Proteins labelled by covalent ATP-site probe 2 in live Leishmania mexicana promastigotes compared with a no-probe control

Promastigotes of Leishmania mexicana were incubated alive with probe 2 or with DMSO alone. Probe 2 is an ATP-mimetic with an acrylamide electrophile, which typically reacts with cysteines, and an alkyne tag. Probe-bound proteins were attached to biotin by click chemistry, pulled down with streptavidin and quantified by TMT mass spectrometry, so enrichment over the control marks candidate covalent targets.

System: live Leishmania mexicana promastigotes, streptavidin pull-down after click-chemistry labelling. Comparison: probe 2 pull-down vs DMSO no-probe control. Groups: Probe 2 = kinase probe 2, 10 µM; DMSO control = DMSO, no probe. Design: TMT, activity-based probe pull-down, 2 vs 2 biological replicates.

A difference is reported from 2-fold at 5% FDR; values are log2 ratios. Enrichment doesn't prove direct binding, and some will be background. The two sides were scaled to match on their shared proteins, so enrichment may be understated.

Of 707 proteins compared, 51 were enriched.

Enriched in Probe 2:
LMXM_33_3100, Uncharacterized protein  +2.7, 2/2 agree
LMXM_08_29_1160, Tryparedoxin  +2.4, 2/2 agree
lmcpc, Cathepsin B-like enzyme  +2.3, 2/2 agree
LMXM_10_0510, Glycerol-3-phosphate dehydrogenase  +2.3, 2/2 agree
LMXM_36_3990, Hs1vu complex proteolytic subunit-like,hs1vu complex proteolytic subunit-like, threonine peptidase, Clan T(1), family T1B  +2.3, 2/2 agree
CYS1, Cysteine proteinase 1  +2.2, 2/2 agree
LMXM_30_1960, Tryparedoxin-like protein  +2.2, 2/2 agree
LMXM_33_0010, Uncharacterized protein  +2.2, 2/2 agree
LMXM_21_0940, Uncharacterized protein  +2.1, 2/2 agree
LMXM_28_2260, Putative glycosomal membrane protein  +2.0, 2/2 agree
LMXM_30_3070, Iron/zinc transporter protein-like protein  +2.0, 2/2 agree
LMXM_08_29_1150, Putative tryparedoxin  +2.0, 2/2 agree
LMXM_26_2000, Methyltransferase type 11 domain-containing protein  +2.0, 2/2 agree
LMXM_30_1970, Tryparedoxin-like protein  +1.8, 2/2 agree
LMXM_02_0460, Voltage-dependent anion-selective channel  +1.8, 2/2 agree
LMXM_30_1140, Putative monoglyceride lipase  +1.7, 2/2 agree
LMXM_02_0450, Voltage-dependent anion-selective channel  +1.7, 2/2 agree
LMXM_26_0810, Glutathione peroxidase  +1.7, 2/2 agree
LMXM_13_0110, SURF1-like protein  +1.6, 2/2 agree
LMXM_33_1090, Dihydroxyacetonephosphate acetyltransferase  +1.6, 2/2 agree
LMXM_30_2390, Zinc transporter-like protein  +1.6, 2/2 agree
LMXM_26_1620, Phosphatidate cytidylyltransferase  +1.5, 2/2 agree
LmxM_31_3650_1, 3-hydroxyisobutyryl-CoA hydrolase, mitochondrial  +1.5, 2/2 agree
LMXM_29_2580, Reticulon-like protein  +1.5, 2/2 agree
LMXM_23_1020, Uncharacterized protein  +1.5, 2/2 agree
LMXM_04_1050, Acyltransferase-like protein, copy 2  +1.4, 2/2 agree
LMXM_36_2390, Methyltransferase  +1.4, 2/2 agree
LMXM_16_1360, Amidase domain-containing protein  +1.4, 2/2 agree
LMXM_10_0219, Membrane-associated protein  +1.4, 2/2 agree
LMXM_08_29_0251, Fe2OG dioxygenase domain-containing protein  +1.3, 2/2 agree
LMXM_17_1360, Putative L-gulonolactone oxidase  +1.3, 2/2 agree
LMXM_20_0100, Phosphoglycerate kinase  +1.3, 2/2 agree
LMXM_36_5130, Uncharacterized protein  +1.3, 2/2 agree
LMXM_24_0150, Glycosomal membrane like protein  +1.3, 2/2 agree
LMXM_36_3530, Putative polyubiquitin  +1.3, 2/2 agree
LMXM_26_0660, protein disulfide-isomerase  +1.3, 2/2 agree
LMXM_17_0140, Putative peptidase t (Peptidase t, putative, metallo-peptidase, clanmh,family m20b)  +1.2, 2/2 agree
CYP51, Putative lanosterol C-14 demethylase  +1.2, 2/2 agree
LMXM_23_0040, Peroxidoxin (Tryparedoxin peroxidase)  +1.2, 2/2 agree
LMXM_20_1180, Calpain-like cysteine peptidase  +1.2, 2/2 agree
LMXM_29_2900, Putative aldehyde dehydrogenase  +1.2, 2/2 agree
LMXM_12_0030, Proteasome subunit beta  +1.2, 2/2 agree
LMXM_15_1500, Uncharacterized protein  +1.1, 2/2 agree
LMXM_34_2150, Short-chain dehydrogenase  +1.1, 2/2 agree
LmGT2, Glucose transporter  +1.1, 2/2 agree
LMXM_24_1440, HpcH/HpaI aldolase/citrate lyase domain-containing protein  +1.1, 2/2 agree
LMXM_28_2160, Methyltransferase domain-containing protein  +1.1, 2/2 agree
LMXM_14_0685, Elongation of fatty acids protein  +1.1, 2/2 agree
LMXM_05_0350, Trypanothione reductase  +1.0, 2/2 agree
LMXM_34_4430, Putative mitochondrial phosphate transporter  +1.0, 2/2 agree
LMXM_27_0790, Membrane transporter protein  +1.0, 2/2 agree

Cysteine-dependent enzymes are prominent among the enriched proteins, including tryparedoxins, glutathione peroxidase, cysteine proteinase 1 and a cathepsin B-like protease, as expected for a cysteine-reactive acrylamide. Protein kinases are not among the most strongly enriched proteins. Glycerol-3-phosphate dehydrogenase and an HslVU-like protease subunit are also strongly captured.